LOC100282446 Elongation factor 1-gamma 3 in Zea mays

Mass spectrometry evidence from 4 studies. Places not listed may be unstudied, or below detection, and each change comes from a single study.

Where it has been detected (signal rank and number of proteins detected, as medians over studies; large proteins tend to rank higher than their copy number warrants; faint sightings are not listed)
  root; rank 400 of 3700 (2 studies, 280 to 520)
  leaf; rank 310 of 1500 (1 study)
  embryo; rank 700 of 1700 (1 study)
  callus; rank 820 of 1400 (1 study)